Title: Canis lupus IGF2BP3 – Insulin like growth factor 2 mRNA binding protein 3

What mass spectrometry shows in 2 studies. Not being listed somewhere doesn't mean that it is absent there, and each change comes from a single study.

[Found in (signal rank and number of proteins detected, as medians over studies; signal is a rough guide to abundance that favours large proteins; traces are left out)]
endothelial colony-forming cells  #1200 of 7200 (1 study)
MDCK cells (Canis lupus familiaris with Influenza A virus)  #600 of 1300 (1 study)
SI-6 cells (Canis lupus familiaris with Influenza A virus)  #670 of 1300 (1 study)